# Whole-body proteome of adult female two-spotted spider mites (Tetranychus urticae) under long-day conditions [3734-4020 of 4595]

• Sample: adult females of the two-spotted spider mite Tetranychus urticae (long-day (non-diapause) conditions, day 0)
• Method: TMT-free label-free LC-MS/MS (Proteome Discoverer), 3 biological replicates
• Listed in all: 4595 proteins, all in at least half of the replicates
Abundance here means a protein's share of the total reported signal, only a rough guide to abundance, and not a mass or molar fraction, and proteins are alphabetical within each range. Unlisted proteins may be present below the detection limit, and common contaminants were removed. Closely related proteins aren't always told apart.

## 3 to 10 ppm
• tetur01g00400, length:997 (n/a) (unnamed protein product)
• tetur01g01220, length:214 (n/a) (50S ribosomal protein L14)
• tetur01g01490, length:697 (n/a) (ankyrin 2,3/unc44)
• tetur01g03410, length:2176 (n/a) (PREDICTED: similar to apical endosomal glycoprotein)
• tetur01g06450, length:397 (n/a) (phosphorylase b kinase gamma catalytic chain, testis/liver isoform)
• tetur01g08410, length:924 (n/a) (PREDICTED: laminin, alpha 1)
• tetur01g09720, length:496 (n/a) (transketolase)
• tetur01g09960, length:931 (CYCT) (cyclin-T) (n/a) (cyclin-T1)
• tetur01g11200, length:336 (n/a) (ribonuclease Z)
• tetur01g12960, length:78 (n/a) (PREDICTED: hypothetical protein)
• tetur01g13680, length:423 (n/a) (PREDICTED: similar to conserved hypothetical protein)
• tetur01g14060, length:483 (S6k) (RPS6-p70 ribosomal S6 kinase (S6k)) (n/a) (ribosomal protein S6 kinase beta-1)
• tetur01g14570, length:437 (n/a) (Nematode AStacin protease family member)
• tetur01g15250, length:681 (CPR 54) (cuticle (secreted) protein, putative) (n/a) (cuticle protein, putative) (n/a) (Fibroin)
• tetur02g00530, length:793 (n/a) (PREDICTED: similar to zinc metalloprotease)
• tetur02g00750, length:200 (n/a) (thioredoxin)
• tetur02g01260, length:2828 (n/a) (neurofibromin)
• tetur02g03200, length:211 (n/a) (Methyltransferase-like protein 5)
• tetur02g03210, length:179 (n/a) (coiled-coil domain-containing protein 12)
• tetur02g03580, length:58 (n/a) (Hypothetical protein)
• tetur02g04340, length:399 (n/a) (PREDICTED: hypothetical protein)
• tetur02g04500, length:134 (n/a) (Mediator of RNA polymerase II transcription subunit 22)
• tetur02g05070, length:1158 (n/a) (KIAA1033 protein)
• tetur02g05180, length:960 (n/a) (isoleucyl-tRNA synthetase)
• tetur02g06950, length:495 (n/a) (negative elongation factor B)
• tetur02g07260, length:262 (n/a) (HAD family hydrolase)
• tetur02g08240, length:3659 (n/a) (flocculin)
• tetur02g08450, length:193 (n/a) (COMM domain-containing protein 4)
• tetur02g08920, length:864 (n/a) (conserved hypothetical protein)
• tetur02g10230, length:1757 (n/a) (PREDICTED: lysosomal trafficking regulator)
• tetur02g11190, length:638 (n/a) (conserved hypothetical protein)
• tetur02g11420, length:335 (TuPap-9) (Cathepsin B)
• tetur02g11440, length:822 (n/a) (PREDICTED: similar to anaphase-promoting complex subunit 2)
• tetur02g12140, length:201 (n/a) (hypothetical protein NAEGRDRAFT_74247)
• tetur02g12670, length:811 (n/a) (conserved hypothetical protein)
• tetur02g12860, length:408 (n/a) (boule)
• tetur02g13060, length:258 (n/a) (PREDICTED: retinaldehyde binding protein 1-like)
• tetur02g13150, length:517 (LENG8) (leukocyte receptor cluster, member 8) (n/a) (leukocyte receptor cluster member 8)
• tetur02g13570, length:396 (n/a) (unnamed protein product)
• tetur02g13680, length:319 (n/a) (neuroguidin)
• tetur02g13790, length:471 (n/a) (arginyl-tRNA synthetase)
• tetur03g00310, length:625 (TuCCE-20) (Carboxyl/cholinesterase)
• tetur03g00990, length:308 (n/a) (Probable dimethyladenosine transferase)
• tetur03g01120, length:885 (n/a) (PREDICTED: similar to skeletal muscle cells re-entry induced)
• tetur03g01460, length:252 (n/a) (Hypothetical protein)
• tetur03g01680, length:179 (n/a) (Hypothetical protein)
• tetur03g03240, length:498 (n/a) (autophagy-related protein 13)
• tetur03g03250, length:72 (n/a) (Transmembrane protein 167 precursor)
• tetur03g03990, length:286 (n/a) (DnaJ)
• tetur03g04760, length:141 (MSRB1) (methionine-R-sulfoxide reductase B)
• tetur03g05560, length:126 (n/a) (ribosomal protein L55, putative)
• tetur03g05980, length:624 (n/a) (PREDICTED: similar to DEAD)
• tetur03g06770, length:482 (Uridine kinase) (Uridine kinase)
• tetur03g08110, length:989 (CPAP 13) (cuticular protein analogous to peritrophins 1-A)
• tetur03g08750, length:379 (n/a) (iron-sulfur cluster assembly accessory protein)
• tetur04g01020, length:636 (mcr) (Dm Macroglobulin complement-related ortholog)
• tetur04g01390, length:135 (n/a) (30S ribosomal protein S16)
• tetur04g01920, length:276 (mRPL4) (mitochondrial ribosomal protein L4) (n/a) (50S ribosomal protein L4)
• tetur04g02110, length:354 (n/a) (inositol-trisphosphate 3-kinase C)
• tetur04g03340, length:822 (n/a) (plexin A)
• tetur04g03890, length:589 (n/a) (peptidylprolyl isomerase domain and WD repeat-containing protein 1)
• tetur04g05200, length:582 (NR1) (Novel reductase 1)
• tetur04g06860, length:212 (n/a) (talin-1)
• tetur04g07030, length:352 (n/a) (sorbitol dehydrogenase)
• tetur04g07070, length:684 (TBPF4) (TBP-associated factor 4) (n/a) (TBP-associated factor 4) (n/a) (PREDICTED: similar to transcription initiation factor)
• tetur04g08020, length:353 (n/a) (phosphatidylserine decarboxylase proenzyme)
• tetur04g08090, length:254 (n/a) (Hypothetical protein)
• tetur04g08890, length:2272 (n/a) (Fibroin) (n/a) (Hypothetical protein)
• tetur04g09080, length:799 (n/a) (unnamed protein product)
• tetur04g09492, length:443 (NYXH) (Nyctalopin homolog) (n/a) (n/a)
• tetur05g01390, length:277 (n/a) (ATP synthase mitochondrial F1 complex assembly factor 2)
• tetur05g03010, length:173 (n/a) (RNA export mediator Gle1, putative)
• tetur05g04660, length:1084 (n/a) (fatty acid synthase)
• tetur05g05350, length:543 (Plc21C) (1-phosphatidylinositol-4,5-bisphosphate phosphodiesterase beta-4) (n/a) (1-phosphatidylinositol-4,5-bisphosphate phosphodiesterase beta-4)
• tetur05g05690, length:105 (n/a) (hypothetical protein TRIADDRAFT_51677)
• tetur05g05810, length:697 (ECD) (ecdysoneless homolog)
• tetur05g07380, length:114 (n/a) (conserved hypothetical protein)
• tetur05g08000, length:877 (n/a) (unnamed protein product)
• tetur05g09306, length:703 (UTP6) (U3 small nucleolar RNA-associated protein 6 homolog) (n/a) (n/a)
• tetur06g00520, length:334 (n/a) (Hypothetical protein)
• tetur06g02890, length:432 (n/a) (BSD domain-containing protein 1)
• tetur06g04180, length:923 (n/a) (vacuolar protein sorting 39)
• tetur06g04420, length:1040 (n/a) (mediator of RNA polymerase II transcription, subunit 25 homolog)
• tetur06g04680, length:388 (n/a) (PREDICTED: URB1 ribosome biogenesis 1 homolog)
• tetur06g05800, length:486 (n/a) (PREDICTED: similar to FYVE-finger-containing Rab5 effector protein rabenosyn-5)
• tetur07g00470, length:223 (n/a) (conserved hypothetical protein)
• tetur07g01020, length:1193 (n/a) (dentin sialophosphoprotein)
• tetur07g01380, length:211 (n/a) (mediator of RNA polymerase II transcription subunit 18)
• tetur07g01870, length:707 (n/a) (PREDICTED: similar to glucose dehydrogenase)
• tetur07g02790, length:364 (n/a) (peptide chain release factor 1)
• tetur07g03550, length:431 (n/a) (seryl-tRNA synthetase)
• tetur07g03610, length:160 (H3L2) (Histone H3-like protein)
• tetur07g03730, length:338 (n/a) (alpha-1,3-mannosyltransferase ALG2)
• tetur07g04050, length:658 (n/a) (integrator complex subunit 11)
• tetur07g04670, length:327 (n/a) (mediator of RNA polymerase II transcription subunit 27)
• tetur07g05750, length:383 (n/a) (unnamed protein product)
• tetur07g05940, length:271 (n/a) (intradiol ring-cleavage dioxygenase)
• tetur07g06420, length:435 (n/a) (Glycosyltransferase, MGT)
• tetur07g06720, length:1213 (n/a) (PREDICTED: similar to DEAH)
• tetur07g07310, length:255 (n/a) (short-chain dehydrogenase/reductase SDR)
• tetur07g07500, length:445 (n/a) (dopa decarboxylase)
• tetur08g02360, length:1620 (n/a) (unnamed protein product)
• tetur08g02440, length:300 (n/a) (transcription elongation factor B polypeptide 3)
• tetur08g02910, length:390 (n/a) (type I inositol-1,4,5-trisphosphate 5-phosphatase)
• tetur08g03310, length:220 (n/a) (membrane-associated progesterone receptor component 2)
• tetur08g04470, length:737 (norpA) (no receptor potential A) (n/a) (1-phosphatidylinositol-4,5-bisphosphate phosphodiesterase beta-4)
• tetur08g04680, length:290 (n/a) (Hypothetical protein)
• tetur08g05140, length:464 (n/a) (sugar transporter)
• tetur08g05200, length:1870 (n/a) (TATA-binding protein-associated factor 172)
• tetur08g05350, length:1808 (DENND4) (C-myc promoter-binding protein, DENN/MADD domain containing protein 4) (n/a) (PREDICTED: DENN/MADD domain containing 4B)
• tetur08g05440, length:204 (n/a) (ribosomal protein L13)
• tetur08g06890, length:528 (n/a) (solute carrier family 17)
• tetur08g06970, length:125 (n/a) (protein GTLF3B)
• tetur08g07010, length:449 (n/a) (PREDICTED: solute carrier family 27)
• tetur08g07420, length:1586 (n/a) (dual oxidase 1)
• tetur08g07530, length:199 (n/a) (AKT1 substrate 1)
• tetur08g07990, length:614 (n/a) (PREDICTED: similar to High-affinity cationic amino acid transporter-1)
• tetur08g08070, length:135 (n/a) (Hypothetical protein)
• tetur09g00260, length:1453 (n/a) (conserved hypothetical protein)
• tetur09g00680, length:1050 (n/a) (PREDICTED: similar to Chromodomain-helicase-DNA-binding protein 2)
• tetur09g01420, length:172 (n/a) (DNA-directed RNA polymerases I, II, and III subunit RPABC3)
• tetur09g02650, length:325 (n/a) (unnamed protein product)
• tetur09g03330, length:187 (n/a) (multiple coagulation factor deficiency 2)
• tetur09g03860, length:442 (n/a) (acylglycerol kinase, mitochondrial precursor) (n/a) (acylglycerol kinase, mitochondrial precursor)
• tetur09g04410, length:782 (n/a) (Dimodular nonribosomal peptide synthetase)
• tetur09g04570, length:842 (n/a) (PREDICTED: hypothetical protein)
• tetur09g05160, length:455 (n/a) (tyrosyl-tRNA synthetase)
• tetur09g06480, length:159 (n/a) (50S ribosomal protein L20)
• tetur10g00420, length:269 (YIPF6) (intrinsic membrane protein YIPF6) (n/a) (protein YIPF6)
• tetur10g01250, length:293 (n/a) (unnamed protein product)
• tetur10g01340, length:459 (n/a) (beta-tubulin)
• tetur10g01430, length:578 (n/a) (Hypothetical protein)
• tetur10g01580, length:270 (n/a) (PREDICTED: hypothetical protein)
• tetur10g01680, length:341 (TuPap-54) (fibroinase precursor, cathepsin L) (n/a) (fibroinase precursor, cysteine proteinase) (n/a) (Hypothetical protein)
• tetur10g01980, length:705 (vas) (vasa) (n/a) (vasa)
• tetur10g02370, length:980 (n/a) (Hypothetical protein)
• tetur10g02750, length:211 (n/a) (ras-related protein Rab-19)
• tetur10g02800, length:285 (n/a) (S-formylglutathione hydrolase)
• tetur10g03020, length:760 (n/a) (anaphase-promoting complex subunit 4)
• tetur10g03180, length:630 (n/a) (synovial apoptosis inhibitor 1, synoviolin)
• tetur10g03450, length:855 (n/a) (integrator complex subunit 8)
• tetur10g04530, length:687 (n/a) (unnamed protein product)
• tetur10g04750, length:325 (n/a) (unnamed protein product)
• tetur10g04760, length:391 (n/a) (serpin 3 inhibitory serine protease inhibitor)
• tetur10g04910, length:235 (n/a) (mediator of RNA polymerase II transcription subunit 19)
• tetur10g04930, length:218 (n/a) (programmed cell death protein 10)
• tetur10g04970, length:282 (n/a) (autophagy protein 5)
• tetur10g05700, length:755 (n/a) (WASH complex subunit strumpellin)
• tetur11g00790, length:871 (n/a) (PREDICTED: similar to limkain b1)
• tetur11g02270, length:194 (n/a) (PREDICTED: similar to ankyrin 2,3/unc44)
• tetur11g04240, length:307 (n/a) (syntaxin-5)
• tetur11g05730
• tetur128g00060, length:363 (n/a) (serpin 3 inhibitory serine protease inhibitor)
• tetur12g00320, length:871 (n/a) (unnamed protein product)
• tetur12g01810, length:349 (TuPap-36) (Cathepsin L)
• tetur12g04420, length:487 (n/a) (DEAD)
• tetur13g00400, length:241 (n/a) (nucleolar essential protein 1)
• tetur13g00410, length:310 (Loquacious-2) (Loquacious-2, homolog of Loquacious (Drosophila melanogaster))
• tetur13g01170, length:472 (n/a) (PREDICTED: similar to Heterogeneous nuclear ribonucleoprotein H)
• tetur13g01280, length:131 (n/a) (unnamed protein product)
• tetur13g01660, length:663 (n/a) (Hypothetical protein)
• tetur13g01990, length:2948 (n/a) (huntingtin)
• tetur13g02080, length:147 (n/a) (Hypothetical protein)
• tetur13g02210, length:317 (n/a) (unnamed protein product)
• tetur13g04160, length:185 (n/a) (Hypothetical protein)
• tetur13g04390, length:269 (TSN1) (tetraspanin, putative) (n/a) (CD9 antigen)
• tetur14g01010, length:211 (n/a) (unnamed protein product)
• tetur14g01030, length:495 (n/a) (PREDICTED: similar to conserved hypothetical protein)
• tetur14g01850, length:798 (n/a) (RecName: Full)
• tetur14g02350, length:368 (n/a) (PREDICTED: SH3-binding kinase 1-like)
• tetur14g02450, length:788 (n/a) (unnamed protein product)
• tetur14g02640, length:891 (n/a) (unnamed protein product)
• tetur14g03060, length:1103 (n/a) (unnamed protein product)
• tetur14g03540, length:360 (n/a) (Cell cycle control protein 50A)
• tetur14g03970, length:113 (n/a) (ACYPI009414)
• tetur14g04020, length:567 (SPH11/C) (Serine protease homologue, Clip domain) (SPH11/C) (Serine protease homologue, Clip domain)
• tetur15g00340, length:149 (n/a) (Glycosyltransferase)
• tetur15g00900, length:424 (n/a) (flotillin 2)
• tetur15g01000, length:238 (n/a) (lipoate-protein ligase B)
• tetur15g01570, length:635 (n/a) (solute carrier family 4)
• tetur15g01940, length:294 (usf2) (upstream stimulatory factor 2)
• tetur15g02090, length:602 (n/a) (solute carrier family 6)
• tetur15g03750, length:506 (n/a) (PREDICTED: similar to solute carrier family 20)
• tetur162g00020, length:691 (n/a) (RecName: Full)
• tetur16g00920, length:179 (n/a) (Dynein light chain Tctex-type 1)
• tetur16g01320, length:387 (n/a) (unnamed protein product)
• tetur16g01550, length:467 (n/a) (lariat debranching enzyme)
• tetur16g01750, length:269 (n/a) (Hypothetical protein)
• tetur16g01920, length:285 (n/a) (unnamed protein product)
• tetur17g00540, length:464 (n/a) (PREDICTED: hypothetical protein)
• tetur17g00590, length:437 (n/a) (variable lymphocyte receptor A)
• tetur17g01020, length:212 (n/a) (hypothetical protein)
• tetur17g02000, length:689 (TuABCB-01) (ABC-transporter, class B)
• tetur17g02930, length:531 (CHT4) (Chitinase) (Cht1) (Chitinase) (n/a) (chitinase)
• tetur18g00290, length:743 (haf) (hypoxia associated factor)
• tetur18g00670, length:294 (n/a) (transmembrane phosphoinositide 3-phosphatase and tensin homolog 2)
• tetur18g02350, length:550 (n/a) (PREDICTED: achalasia, adrenocortical insufficiency, alacrimia)
• tetur19g00530, length:426 (n/a) (RecName: Full)
• tetur19g01550, length:420 (n/a) (chico)
• tetur19g01670, length:330 (n/a) (motile sperm domain containing 2)
• tetur20g00010, length:188 (n/a) (Hypothetical protein)
• tetur20g01430, length:484 (n/a) (nucleoporin GLE1)
• tetur20g01500, length:276 (n/a) (conserved hypothetical protein)
• tetur20g01770, length:269 (n/a) (endonuclease III)
• tetur20g02690, length:537 (n/a) (splicing factor 1 isoform 2)
• tetur21g00480, length:1269 (n/a) (Rho guanine nucleotide exchange factor)
• tetur21g00610, length:635 (n/a) (unnamed protein product)
• tetur21g01130, length:1038 (n/a) (PREDICTED: ATPase, aminophospholipid transporter)
• tetur21g01330, length:1399 (n/a) (PB1 protein)
• tetur21g01410, length:361 (n/a) (Hypothetical protein)
• tetur21g01430, length:319 (n/a) (Hypothetical protein)
• tetur21g01900, length:660 (n/a) (alkyldihydroxyacetonephosphate synthase)
• tetur21g03327, length:241 (n/a) (n/a)
• tetur22g00130, length:918 (n/a) (bicaudal C homolog 1)
• tetur22g00260, length:141 (n/a) (PREDICTED: similar to ECM 18)
• tetur22g00350, length:149 (n/a) (Glycosyltransferase, MGT)
• tetur22g01290, length:218 (n/a) (CDP-diacylglycerol--inositol 3-phosphatidyltransferase)
• tetur22g02540, length:396 (n/a) (GTPase ObgE)
• tetur23g00530, length:1999 (n/a) (SET binding factor 2)
• tetur23g00990, length:391 (n/a) (transcription initiation factor TFIID subunit 7)
• tetur23g01030, length:391 (n/a) (cytochrome c oxidase assembly protein COX15)
• tetur23g01370, length:434 (n/a) (catalase)
• tetur23g01420, length:263 (n/a) (mitochondrial inner membrane protease ATP23 homolog)
• tetur23g01630, length:614 (n/a) (myotubularin-related protein 2)
• tetur23g02452, length:1345 (TuABCC-38) (ABC-transporter, class C) (MRP4) (multidrug resistance protein 4 homologue) (n/a) (n/a)
• tetur24g01570, length:324 (n/a) (Nematode AStacin protease family member)
• tetur24g01780, length:971 (n/a) (unnamed protein product)
• tetur24g02370, length:447 (n/a) (GTPase ObgE)
• tetur25g00520, length:207 (n/a) (Hypothetical protein)
• tetur25g00550, length:243 (n/a) (ubiquitin-like domain-containing CTD phosphatase 1)
• tetur25g00660, length:549 (n/a) (GI16830)
• tetur26g00470, length:432 (n/a) (unnamed protein product)
• tetur26g01240, length:532 (n/a) (unnamed protein product)
• tetur26g02120, length:510 (n/a) (unnamed protein product)
• tetur27g00120, length:895 (n/a) (phosphatidylinositol 4-kinase beta) (n/a) (phosphatidylinositol 4-kinase beta)
• tetur27g00720, length:664 (TXNRD1) (selenium-dependant thioredoxin reductase)
• tetur27g01350, length:177 (n/a) (U3 small nucleolar ribonucleoprotein protein IMP3)
• tetur27g01630, length:677 (CJ076) (Conserved membrane protein of Unknown function)
• tetur27g02450, length:162 (TeturLY6_UPAR20) (LY6_UPAR protein) (n/a) (Three finger domain protein (TFD)) (n/a) (conserved hypothetical protein)
• tetur27g02510, length:646 (n/a) (phosphoenolpyruvate carboxykinase, cytosolic)
• tetur28g00370, length:420 (n/a) (Williams-Beuren syndrome chromosome region 16)
• tetur28g01030, length:901 (n/a) (Fibroin) (n/a) (Hypothetical protein)
• tetur28g01660, length:656 (n/a) (PREDICTED: SET domain, bifurcated 1)
• tetur28g02300, length:536 (n/a) (fatty acid synthase)
• tetur28g02440, length:774 (VSP53) (Vacuolar Sorting Protein 53) (n/a) (unnamed protein product)
• tetur29g00470, length:350 (n/a) (unnamed protein product)
• tetur29g01080, length:802 (n/a) (PREDICTED: l)
• tetur29g01620, length:457 (KCMF1) (E3 ubiquitin-protein ligase KCMF1)
• tetur29g01670, length:266 (n/a) (isoamyl acetate-hydrolyzing esterase 1 homolog)
• tetur30g00280, length:491 (n/a) (unnamed protein product)
• tetur30g00290, length:454 (n/a) (PREDICTED: lysophospholipase 3)
• tetur30g01180, length:93 (n/a) (Cyclin-dependent kinases regulatory subunit 1)
• tetur30g01290, length:567 (TuCCE-51) (Carboxyl/cholinesterase)
• tetur30g01870, length:292 (n/a) (Hypothetical protein)
• tetur30g01960, length:1652 (TuABCA-09) (ABC-transporter, class A)
• tetur31g00510, length:216 (n/a) (phosphorylase b kinase regulatory subunit beta)
• tetur31g00960, length:317 (n/a) (secretagogin)
• tetur31g01160, length:716 (n/a) (peroxisomal acyl-coenzyme A oxidase 3)
• tetur31g01350, length:266 (n/a) (synaptosomal-associated protein 29)
• tetur32g00210, length:627 (n/a) (collagen type IV alpha-3-binding protein)
• tetur32g00290, length:629 (TAF5) (transcription initiation factor TFIID subunit 5) (n/a) (transcription initiation factor TFIID subunit 5)
• tetur32g00580, length:660 (n/a) (PREDICTED: thyroid hormone receptor interactor 11)
• tetur32g00790, length:419 (n/a) (conserved hypothetical protein)
• tetur32g01040, length:547 (n/a) (myotubularin-related protein 9)
• tetur32g01810, length:78 (n/a) (Probable protein BRICK1)
• tetur32g01840, length:210 (n/a) (PREDICTED: similar to DnaJ)
• tetur32g01990, length:438 (n/a) (polyribonucleotide 5'-hydroxyl-kinase Clp1)
• tetur33g00210, length:353 (n/a) (glucose-6-phosphatase)
• tetur33g00470, length:189 (n/a) (dc50, putative)
• tetur35g01470, length:192 (n/a) (l)
• tetur36g00680, length:555 (n/a) (PREDICTED: similar to quiescin Q6-like 1)
• tetur37g00390, length:411 (n/a) (REST corepressor 1)
• tetur37g00680, length:481 (SP49/M) (Serine protease, multidomain) (SP49) (Serine protease)
• tetur37g00990, length:528 (CLPTM1-like-1) (A transmembrane protein.)
• tetur38g00040, length:1601 (n/a) (PREDICTED: similar to E1a binding protein P400)
• tetur38g00230, length:263 (n/a) (RecName: Full)
• tetur39g00430, length:965 (n/a) (Hypothetical protein)
• tetur39g00540, length:108 (n/a) (Heat shock factor-binding protein 1)
• tetur40g00080, length:1193 (n/a) (DNA2/NAM7 helicase family protein)
• tetur41g00220, length:227 (n/a) (unnamed protein product)
• tetur43g00230, length:331 (n/a) (n-myc downstream regulated)
• tetur44g00010, length:832 (OME) (membrane-bound dipeptidyl-peptidase, omega homologue) (n/a) (dipeptidyl-peptidase)
• tetur489g00010, length:133 (n/a) (beta-N-acetylhexosaminidase precursor)
• tetur507g00010, length:120 (n/a) (aldo/keto reductase)
• tetur610g00010, length:469 (n/a) (LOC443620 protein)
• tetur674g00010, length:260 (n/a) (unnamed protein product)
• tetur689g00010, length:142 (n/a) (Hypothetical protein)